mboa-3 (Lysophospholipid acyltransferase), Caenorhabditis elegans

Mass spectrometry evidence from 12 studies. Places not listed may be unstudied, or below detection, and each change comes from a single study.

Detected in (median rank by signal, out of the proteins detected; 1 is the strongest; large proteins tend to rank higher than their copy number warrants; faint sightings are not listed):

  intestine — rank 1200 of 2100 (1 study)
  larva — rank 2000 of 3300 (1 study)
  whole animal — rank 2900 of 6000 (1 study)
  whole body — rank 3200 of 5200 (2 studies, 2800 to 3600)

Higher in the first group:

  whole daf-2(e1370) mutant Caenorhabditis elegans larvae | L3 larvae (exiting dauer) vs dauer larvae | 13-fold (n=3)
  insoluble protein aggregates from Caenorhabditis elegans | day 6 vs day 0, wild type | 1.7-fold (n=3)
  young adult Caenorhabditis elegans worms | vhl-1(ok161) mutant vs wild type | 2.1-fold (n=3)

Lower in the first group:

  whole L1 larvae of Caenorhabditis elegans lin-52(n771) mutants | UV-B (60 mJ/cm2, 6 h) vs mock treatment | 3.2-fold (n=5)
  whole adult C. elegans worms | day 15 vs day 1 of adulthood, wild type | 2.7-fold (n=4)
  whole adult Caenorhabditis elegans worms fed E. coli HT115 | adult day 12 vs adult day 2, both control RNAi | 2.8-fold (n=5)

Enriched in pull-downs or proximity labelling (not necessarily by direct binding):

  streptavidin pull-downs from whole-worm lysates of Caenorhabditis elegans | SUTU-7::TurboID pull-down vs rab-3 promoter TurboID control pull-down | 21-fold (n=3)
  streptavidin pull-downs of biotinylated proteins from whole L4/young adult Caenorhabditis elegans MP3 strain | SUTU-7::TurboID pull-down in maco-1 mutant vs SEC-61.B TurboID control | 2.1-fold (n=3)

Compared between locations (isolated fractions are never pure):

  Caenorhabditis elegans | gonad vs intestine, single-worm tissue | quantified only in intestine, 1 worm (n=6)
  Caenorhabditis elegans | gonad vs intestine, tissue pooled from five worms | quantified only in intestine, 5 worms (n=4)